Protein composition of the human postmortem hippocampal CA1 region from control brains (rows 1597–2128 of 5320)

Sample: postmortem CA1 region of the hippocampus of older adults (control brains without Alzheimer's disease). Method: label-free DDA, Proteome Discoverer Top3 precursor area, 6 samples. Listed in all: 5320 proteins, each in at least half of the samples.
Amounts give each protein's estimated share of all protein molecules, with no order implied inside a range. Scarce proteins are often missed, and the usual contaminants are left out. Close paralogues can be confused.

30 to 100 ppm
AARSD1 [Q9BTE6]; ABCD3 [P28288]; ABCE1 [P61221]; ACAD8 [Q9UKU7]; ACOT13 [Q9NPJ3]; ACOX3 [O15254]; ACP1 [P24666]; ADAM22 [Q9P0K1]; ADAM23 [O75077]; ADGRL3 [Q9HAR2].
ADPRS [Q9NX46]; ADRM1 [Q16186]; ADSS2 [P30520]; AHCYL2 [Q96HN2]; AIP [O00170]; AK2 [P54819]; AKAP12 [Q02952]; AKAP5 [P24588]; ALG5 [Q9Y673]; ANKRD24 [Q8TF21].
ANO10 [Q9NW15]; ANP32A [P39687]; ANXA3 [P12429]; APBB1 [O00213]; APOB [P04114]; ARCN1 [P48444]; ARF5 [P84085]; ARHGAP39 [Q9C0H5]; ARMC1 [Q9NVT9]; ARPC3 [O15145].
ASMTL [O95671]; ASPA [P45381]; ASRGL1 [Q7L266]; ATAD1 [Q8NBU5]; ATE1 [O95260]; ATG7 [O95352]; ATP6V1G1 [O75348]; ATPAF1 [Q5TC12]; ATXN10 [Q9UBB4]; ATXN2L [Q8WWM7].
AVL9 [Q8NBF6]; BAG3 [O95817]; BCAS1 [O75363]; BCKDK [O14874]; BCS1L [Q9Y276]; BDH2 [Q9BUT1]; BPNT1 [O95861]; BRAF [P15056]; BRK1 [Q8WUW1]; BTN3A3 [O00478].
C11orf68 [Q9H3H3]; C4BPA [P04003]; CAB39 [Q9Y376]; CABLES1 [Q8TDN4]; CACNA2D2 [Q9NY47]; CACNG3 [O60359]; CALB2 [P22676]; CAMKK2 [Q96RR4]; CAMSAP2 [Q08AD1]; CAVIN1 [Q6NZI2].
CBS [P35520]; CCDC127 [Q96BQ5]; CCDC22 [O60826]; CCDC47 [Q96A33]; CCDC88A [Q3V6T2]; CCK [P06307]; CDIPT [O14735]; CEP41 [Q9BYV8]; CHCHD7 [Q9BUK0]; CHDH [Q8NE62].
CHID1 [Q9BWS9]; CHL1 [O00533]; CHMP2A [O43633]; CHMP5 [Q9NZZ3]; CHP1 [Q99653]; CHRM1 [P11229]; CKAP4 [Q07065]; CKAP5 [Q14008]; CLASP2 [O75122]; CLIC4 [Q9Y696].
CLUH [O75153]; CMPK1 [P30085]; CMTM4 [Q8IZR5]; CNOT1 [A5YKK6]; CNTFR [P26992]; CNTNAP5 [Q8WYK1]; COL6A2 [P12110]; COPS5 [Q92905]; COPS7A [Q9UBW8]; CP [P00450].
CPNE3 [O75131]; CPNE4 [Q96A23]; CPNE7 [Q9UBL6]; CPPED1 [Q9BRF8]; CPT2 [P23786]; CRK [P46108]; CRTAC1 [Q9NQ79]; CSK [P41240]; CSNK2B [P67870]; CYLD [Q9NQC7].
DAGLB [Q8NCG7]; DBNL [Q9UJU6]; DCAKD [Q8WVC6]; DCTN1 [Q14203]; DDX5 [P17844]; DENR [O43583]; DGKB [Q9Y6T7]; DGLUCY [Q7Z3D6]; DIP2B [Q9P265]; DIS3L2 [Q8IYB7].
DLGAP1 [O14490]; DNAJA4 [Q8WW22]; DNAJC5 [Q9H3Z4]; DNPEP [Q9ULA0]; DOCK10 [Q96BY6]; DOCK9 [Q9BZ29]; DPP7 [Q9UHL4]; DPYSL3 [Q14195]; DTNA [Q9Y4J8]; DUT [P33316].
DYNC1LI1 [Q9Y6G9]; DYNLRB1 [Q9NP97]; ECI2 [O75521]; EEF1D [P29692]; EEFSEC [P57772]; EGFR [P00533]; EHBP1 [Q8NDI1]; EHD2 [Q9NZN4]; EIF3G [O75821]; EIF3I [Q13347].
EIF3L [Q9Y262]; EIF4A1 [P60842]; EIF4A3 [P38919]; EIPR1 [Q53HC9]; ELAVL1 [Q15717]; ELFN2 [Q5R3F8]; ELOB [Q15370]; EMC1 [Q8N766]; EMD [P50402]; EPM2AIP1 [Q7L775].
EPN2 [O95208]; EPPK1 [P58107]; ERC1 [Q8IUD2]; ERO1A [Q96HE7]; ESD [P10768]; ETFA [P13804]; EVI5L [Q96CN4]; EXOC1 [Q9NV70]; EXOC6B [Q9Y2D4]; FABP3 [P05413].
FAF2 [Q96CS3]; FAHD1 [Q6P587]; FAM171A1 [Q5VUB5]; FAM171A2 [A8MVW0]; FAM98A [Q8NCA5]; FBXL16 [Q8N461]; FBXL18 [Q96ME1]; FCGBP [Q9Y6R7]; FDPS [P14324]; FGF1 [P05230].
FGF12 [P61328]; FKBP8 [Q14318]; FRMD5 [Q7Z6J6]; FRRS1L [Q9P0K9]; FSD1L [Q9BXM9]; FUBP1 [Q96AE4]; FXR1 [P51114]; FXYD1 [O00168]; G3BP2 [Q9UN86]; GAA [P10253].
GAB2 [Q9UQC2]; GABRB2 [P47870]; GBE1 [Q04446]; GET3 [O43681]; GFUS [Q13630]; GIGYF2 [Q6Y7W6]; GLG1 [Q92896]; GLIPR2 [Q9H4G4]; GNAI3 [P08754]; GNG7 [O60262].
GOLGA2 [Q08379]; GOLGA3 [Q08378]; GOSR2 [O14653]; GPM6B [Q13491]; GPSM1 [Q86YR5]; GRID1 [Q9ULK0]; GRK6 [P43250]; GRM2 [Q14416]; GRM3 [Q14832]; GSTZ1 [O43708].
GUCY1A1 [Q02108]; GUCY1A2 [P33402]; GYS1 [P13807]; HABP4 [Q5JVS0]; HAPLN4 [Q86UW8]; HDAC11 [Q96DB2]; HECW2 [Q9P2P5]; HINT3 [Q9NQE9]; HNRNPF [P52597]; HNRNPL [P14866].
HNRNPLL [Q8WVV9]; HNRNPR [O43390]; HOMER2 [Q9NSB8]; HOOK3 [Q86VS8]; IAH1 [Q2TAA2]; IBA57 [Q5T440]; IGBP1 [P78318]; IGHG3 [P01860]; IGSF21 [Q96ID5]; ILK [Q13418].
IMPDH2 [P12268]; IST1 [P53990]; ITGA7 [Q13683]; ITGAV [P06756]; ITPK1 [Q13572]; ITPKA [P23677]; IVD [P26440]; JAKMIP1 [Q96N16]; JAKMIP3 [Q5VZ66]; JAM3 [Q9BX67].
KCMF1 [Q9P0J7]; KCNAB2 [Q13303]; KCND2 [Q9NZV8]; KCTD8 [Q6ZWB6]; KDSR [Q06136]; KIF21B [O75037]; KIFAP3 [Q92845]; KLC2 [Q9H0B6]; KPNA3 [O00505]; KPNA4 [O00629].
KYAT3 [Q6YP21]; LARS2 [Q15031]; LCMT1 [Q9UIC8]; LGALS3BP [Q08380]; LGI4 [Q8N135]; LIN7A [O14910]; LMAN1 [P49257]; LMBRD2 [Q68DH5]; LMO7 [Q8WWI1]; LRSAM1 [Q6UWE0].
MAG [P20916]; MAP2K2 [P36507]; MAPK10 [P53779]; MB21D2 [Q8IYB1]; MBOAT7 [Q96N66]; MECP2 [P51608]; MEGF8 [Q7Z7M0]; MESD [Q14696]; METTL26 [Q96S19]; MFSD4A [Q8N468].
MGST1 [P10620]; MICOS13 [Q5XKP0]; MIEF1 [Q9NQG6]; MLF2 [Q15773]; MLYCD [O95822]; MMUT [P22033]; MRPL58 [Q14197]; MRPS14 [O60783]; MRPS26 [Q9BYN8]; MTARC2 [Q969Z3].
MTDH [Q86UE4]; MTFR1L [Q9H019]; MTM1 [Q13496]; MTMR1 [Q13613]; MTMR9 [Q96QG7]; MTSS2 [Q765P7]; MTX1 [Q13505]; MYEF2 [Q9P2K5]; MYH10 [P35580]; MYLK [Q15746].
NAA15 [Q9BXJ9]; NAA35 [Q5VZE5]; NANS [Q9NR45]; NAP1L1 [P55209]; NBAS [A2RRP1]; NCALD [P61601]; NCK2 [O43639]; NCOA7 [Q8NI08]; NCS1 [P62166]; NDUFV3 [P56181].
NEDD4L [Q96PU5]; NENF [Q9UMX5]; NES [P48681]; NGEF [Q8N5V2]; NHERF2 [Q15599]; NIBAN2 [Q96TA1]; NID2 [Q14112]; NIT1 [Q86X76]; NME3 [Q13232]; NOP56 [O00567].
NPTX2 [P47972]; NQO2 [P16083]; NRP2 [O60462]; NUDCD2 [Q8WVJ2]; NUDT4 [Q9NZJ9]; NUDT5 [Q9UKK9]; NUMB [P49757]; OAT [P04181]; OCIAD1 [Q9NX40]; OLFM1 [Q99784].
OPA3 [Q9H6K4]; OSBPL11 [Q9BXB4]; OSBPL1A [Q9BXW6]; P2RX7 [Q99572]; PA2G4 [Q9UQ80]; PACS2 [Q86VP3]; PAK1 [Q13153]; PCBD1 [P61457]; PCDH10 [Q9P2E7]; PCDH7 [O60245].
PCK2 [Q16822]; PDCD5 [O14737]; PDE12 [Q6L8Q7]; PDE1B [Q01064]; PDE1C [Q14123]; PDK3 [Q15120]; PDPK1 [O15530]; PGBD5 [Q8N414]; PGRMC2 [O15173]; PHKB [Q93100].
PHYHIPL [Q96FC7]; PICK1 [Q9NRD5]; PIK3C3 [Q8NEB9]; PIK3R1 [P27986]; PITPNM1 [O00562]; PKP2 [Q99959]; PLAA [Q9Y263]; PLCL2 [Q9UPR0]; PLG [P00747]; PLIN3 [O60664].
PNPT1 [Q8TCS8]; PPIF [P30405]; PPIL1 [Q9Y3C6]; PPM1F [P49593]; PPME1 [Q9Y570]; PPP1R11 [O60927]; PPP1R13B [Q96KQ4]; PPP1R1B [Q9UD71]; PPP1R21 [Q6ZMI0]; PPP1R9A [Q9ULJ8].
PPP2R5C [Q13362]; PPP2R5E [Q16537]; PPP4R4 [Q6NUP7]; PPP6R2 [O75170]; PREX1 [Q8TCU6]; PRKAA1 [Q13131]; PRPF8 [Q6P2Q9]; PRPSAP2 [O60256]; PSD2 [Q9BQI7]; PSMB1 [P20618].
PSMD4 [P55036]; PSMD5 [Q16401]; PSME2 [Q9UL46]; PSMF1 [Q92530]; PTGFRN [Q9P2B2]; PTK2 [Q05397]; PYCR3 [Q53H96]; QKI [Q96PU8]; QNG1 [Q5T6V5]; QPRT [Q15274].
RAB12 [Q6IQ22]; RAB13 [P51153]; RAB15 [P59190]; RAB39B [Q96DA2]; RAB3C [Q96E17]; RAB3GAP1 [Q15042]; RAB4B [P61018]; RAB6A [P20340]; RABL3 [Q5HYI8]; RABL6 [Q3YEC7].
RAE1 [P78406]; RALB [P11234]; RALBP1 [Q15311]; RALGAPB [Q86X10]; RAP1GAP [P47736]; RAP1GAP2 [Q684P5]; RASGRF1 [Q13972]; RASGRF2 [O14827]; RBM14 [Q96PK6]; RBSN [Q9H1K0].
RBX1 [P62877]; REEP2 [Q9BRK0]; RFTN1 [Q14699]; RGN [Q15493]; RHOT1 [Q8IXI2]; RHOT2 [Q8IXI1]; RIN1 [Q13671]; RNF123 [Q5XPI4]; RNPEP [Q9H4A4]; ROGDI [Q9GZN7].
RPL10A [P62906]; RPL23A [P62750]; RPL27A [P46776]; RPL36A [P83881]; RPN2 [P04844]; RPS10 [P46783]; RPS29 [P62273]; RRAGA [Q7L523]; RRAS2 [P62070]; RTCA [O00442].
RTN4 [Q9NQC3]; RTN4RL2 [Q86UN3]; RUFY3 [Q7L099]; RUNDC3A [Q59EK9]; RUSF1 [Q96GQ5]; SAA1 [P0DJI8]; SAMHD1 [Q9Y3Z3]; SCAMP1 [O15126]; SCFD1 [Q8WVM8]; SCO1 [O75880].
SCRN2 [Q96FV2]; SEC23A [Q15436]; SEMA4D [Q92854]; SERPINB6 [P35237]; SERPINH1 [P50454]; SET [Q01105]; SEZ6L2 [Q6UXD5]; SF1 [Q15637]; SF3B1 [O75533]; SF3B3 [Q15393].
SH2D5 [Q6ZV89]; SHANK1 [Q9Y566]; SIK3 [Q9Y2K2]; SIRT5 [Q9NXA8]; SKIC2 [Q15477]; SKP1 [P63208]; SLC12A2 [P55011]; SLC16A2 [P36021]; SLC25A18 [Q9H1K4]; SLC27A4 [Q6P1M0].
SLC4A1 [P02730]; SLC6A1 [P30531]; SLC6A11 [P48066]; SLC7A11 [Q9UPY5]; SLC9A1 [P19634]; SLIRP [Q9GZT3]; SMAP [O00193]; SMC1A [Q14683]; SMC3 [Q9UQE7]; SMS [P52788].
SNAP29 [O95721]; SNRNP70 [P08621]; SNX1 [Q13596]; SNX30 [Q5VWJ9]; SNX5 [Q9Y5X3]; SORBS1 [Q9BX66]; SPARCL1 [Q14515]; SPART [Q8N0X7]; SPATA2 [Q9UM82]; SPECC1 [Q5M775].
SPHKAP [Q2M3C7]; SRC [P12931]; SRM [P19623]; SRP68 [Q9UHB9]; SRPK2 [P78362]; SRSF10 [O75494]; STAT1 [P42224]; STIM2 [Q9P246]; STMN4 [Q9H169]; STRIP1 [Q5VSL9].
STT3B [Q8TCJ2]; STX4 [Q12846]; SYNCRIP [O60506]; SYNJ1 [O43426]; SYNJ2BP [P57105]; SYT12 [Q8IV01]; SYT3 [Q9BQG1]; SYTL5 [Q8TDW5]; TAGLN [Q01995]; TANC2 [Q9HCD6].
TARDBP [Q13148]; TBCC [Q15814]; TCF25 [Q9BQ70]; TFE3 [P19532]; TFG [Q92734]; TIMM44 [O43615]; TINAGL1 [Q9GZM7]; TKFC [Q3LXA3]; TMEM11 [P17152]; TMEM181 [Q9P2C4].
TMEM35A [Q53FP2]; TMEM43 [Q9BTV4]; TMEM65 [Q6PI78]; TMEM94 [Q12767]; TMLHE [Q9NVH6]; TMOD1 [P28289]; TNKS1BP1 [Q9C0C2]; TNPO2 [O14787]; TNS1 [Q9HBL0]; TP53BP1 [Q12888].
TPM1 [P09493]; TPP2 [P29144]; TPRG1L [Q5T0D9]; TRAPPC14 [Q8WVR3]; TRIM46 [Q7Z4K8]; TRIM9 [Q9C026]; TRIO [O75962]; TRMT10C [Q7L0Y3]; TSC2 [P49815]; TSPAN18 [Q96SJ8].
TSR2 [Q969E8]; TTC39C [Q8N584]; TTC9C [Q8N5M4]; TTLL12 [Q14166]; TXNDC5 [Q8NBS9]; U2AF2 [P26368]; UBA3 [Q8TBC4]; UBE4A [Q14139]; UBR3 [Q6ZT12]; UBXN1 [Q04323].
UFC1 [Q9Y3C8]; UFL1 [O94874]; UPF1 [Q92900]; UTRN [P46939]; VAT1L [Q9HCJ6]; VBP1 [P61758]; VCPIP1 [Q96JH7]; VPS11 [Q9H270]; VPS13A [Q96RL7]; VPS28 [Q9UK41].
VPS50 [Q96JG6]; VPS52 [Q8N1B4]; VWA5A [O00534]; VWF [P04275]; WDFY3 [Q8IZQ1]; WIPI2 [Q9Y4P8]; WNK1 [Q9H4A3]; XPOT [O43592]; YARS1 [P54577]; YARS2 [Q9Y2Z4].
ZER1 [Q7Z7L7]; ZFYVE21 [Q9BQ24].